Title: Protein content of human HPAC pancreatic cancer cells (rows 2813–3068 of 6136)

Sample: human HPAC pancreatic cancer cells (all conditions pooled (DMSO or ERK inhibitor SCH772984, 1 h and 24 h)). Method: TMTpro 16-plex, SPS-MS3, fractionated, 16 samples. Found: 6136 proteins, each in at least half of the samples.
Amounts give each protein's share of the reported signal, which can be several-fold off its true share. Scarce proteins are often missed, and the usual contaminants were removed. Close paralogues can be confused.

rank	gene	amount (ppm)
2813	SKIC8	39
2814	MBD1	39
2815	PLEKHA7	39
2816	ALG1	38
2817	GCLM	38
2818	BAG2	38
2819	MTMR2	38
2820	UNK	38
2821	TCEANC2	38
2822	KIF3B	38
2823	CHMP5	38
2824	PRKAG1	38
2825	HPS5	38
2826	ATP6V1F	38
2827	MTPAP	38
2828	PPP1R7	38
2829	MFSD10	38
2830	EHMT2	38
2831	MRPL32	38
2832	GOLIM4	38
2833	CC2D1B	38
2834	PYCR3	38
2835	PYCARD	38
2836	CYB5A	38
2837	NDUFB11	38
2838	THADA	38
2839	GNAI3	38
2840	WRNIP1	38
2841	ZC3H13	38
2842	SPRYD4	38
2843	RPL37A	38
2844	HEATR5A	38
2845	ALDH6A1	38
2846	APOL2	38
2847	MYO10	38
2848	TRIR	38
2849	OTUD4	38
2850	MTG1	37
2851	ASAP1	37
2852	TOM1	37
2853	REXO4	37
2854	ABRAXAS2	37
2855	NIF3L1	37
2856	PARP9	37
2857	SCYL1	37
2858	GID8	37
2859	SUGP2	37
2860	VPS36	37
2861	GPATCH8	37
2862	DDX41	37
2863	PEX14	37
2864	GMFB	37
2865	ELMO1	37
2866	SDF2L1	37
2867	USP6NL	37
2868	ANKRD17	37
2869	MAP7	37
2870	XIAP	37
2871	TMEM59	37
2872	TUFT1	37
2873	ZNG1B/ZNG1A/ZNG1E/…	37
2874	ZCCHC8	37
2875	FLAD1	37
2876	SRFBP1	37
2877	NBEAL2	37
2878	SMARCB1	37
2879	ANAPC1	37
2880	RPRD1A	37
2881	GAA	36
2882	CNOT7	36
2883	YTHDF1	36
2884	PIGS	36
2885	GPAA1	36
2886	FAM107B	36
2887	RANBP9	36
2888	GADD45GIP1	36
2889	TOR3A	36
2890	MGMT	36
2891	TAX1BP3	36
2892	ZNF148	36
2893	RPIA	36
2894	NOP53	36
2895	TFCP2	36
2896	TMX2	36
2897	DCTN3	36
2898	COG4	36
2899	GPR108	36
2900	OSBPL11	36
2901	PTP4A2	36
2902	TMEM33	36
2903	RAB22A	36
2904	SLAIN2	36
2905	PCCB	36
2906	EMC8	36
2907	EEFSEC	36
2908	MICU1	36
2909	CLCC1	36
2910	MTIF2	36
2911	TAB1	36
2912	IRS1	36
2913	KGD4	36
2914	AVL9	36
2915	HAGH	36
2916	CYP4F11	36
2917	ERCC6L	36
2918	MRPL41	36
2919	SFSWAP	35
2920	NCDN	35
2921	PIK3C2A	35
2922	TFIP11	35
2923	PRR15	35
2924	MRPL46	35
2925	CANT1	35
2926	CHMP4A	35
2927	ARPP19	35
2928	IFIT5	35
2929	SMG8	35
2930	COX20	35
2931	PTRHD1	35
2932	MAD1L1	35
2933	WIZ	35
2934	FOXK1	35
2935	ORMDL3	35
2936	CLASP2	35
2937	PRKCG	35
2938	TIMM10	35
2939	AMACR	35
2940	TSFM	35
2941	SLC4A1AP	35
2942	IFT27	35
2943	CHID1	35
2944	KIF1C	35
2945	MAPK14	35
2946	STAT5B	35
2947	MRPL1	35
2948	ZFYVE16	35
2949	DHX38	35
2950	LAS1L	35
2951	COA7	35
2952	CHMP2A	35
2953	TP53I3	35
2954	BRK1	35
2955	VAMP3	35
2956	CDC40	35
2957	RAB25	35
2958	TMBIM6	34
2959	SMG7	34
2960	NIPSNAP2	34
2961	DCTN5	34
2962	EML3	34
2963	CC2D1A	34
2964	MTX1	34
2965	CLDN4	34
2966	NHERF2	34
2967	VPS51	34
2968	CKS1B	34
2969	PLD3	34
2970	MARCKSL1	34
2971	CGGBP1	34
2972	CD63	34
2973	UTP25	34
2974	FBXO4	34
2975	WAC	34
2976	GMPPB	34
2977	TAF6L	34
2978	ABCF3	34
2979	SCO2	34
2980	PDHX	34
2981	PLK1	34
2982	RNASEH2C	34
2983	GABPB1	34
2984	IREB2	34
2985	GATAD2A	34
2986	CACUL1	34
2987	RHOT2	34
2988	MEAK7	34
2989	FNBP1L	34
2990	AFAP1L2	34
2991	CDC16	34
2992	RNF170	34
2993	SYTL2	34
2994	EIF2B5	34
2995	MRPL3	34
2996	SMNDC1	34
2997	LCLAT1	33
2998	RBM34	33
2999	DNAJB12	33
3000	MFAP1	33
3001	GOLT1B	33
3002	SP100	33
3003	CAAP1	33
3004	TMEM87A	33
3005	KEAP1	33
3006	ITM2C	33
3007	UBE2E1	33
3008	GLRX	33
3009	CHKA	33
3010	ATP5F1D	33
3011	BID	33
3012	LZIC	33
3013	SP1	33
3014	LOXL4	33
3015	TXNL4A	33
3016	HMOX1	33
3017	PRPS1	33
3018	DUSP12	33
3019	PTER	33
3020	GSK3A	33
3021	FAM136A	33
3022	HPS6	33
3023	CDCA3	33
3024	SNX4	33
3025	NIP7	33
3026	MTCH2	33
3027	PATJ	33
3028	BRD3	33
3029	ARHGEF5	33
3030	EXOSC5	33
3031	DIMT1	33
3032	TUBGCP3	33
3033	STX12	33
3034	PSCA	33
3035	TNFRSF21	33
3036	OCLN	33
3037	TBC1D9B	33
3038	NDUFB3	33
3039	RARS2	33
3040	NEDD1	33
3041	ZNRD2	33
3042	SCAMP3	33
3043	UTP18	33
3044	MYBL2	33
3045	TMA7/TMA7B	33
3046	BCAS1	33
3047	COMMD3	33
3048	PCCA	33
3049	ACP6	33
3050	NOP9	33
3051	STOM	32
3052	EPN1	32
3053	MPDU1	32
3054	ATM	32
3055	POLA1	32
3056	SUGP1	32
3057	DNAJC21	32
3058	MRPS15	32
3059	CDK4	32
3060	CLTCL1	32
3061	EXOSC9	32
3062	CSTF1	32
3063	GLYR1	32
3064	GBP1	32
3065	TBC1D5	32
3066	SH3BP4	32
3067	MINPP1	32
3068	CDC42BPA	32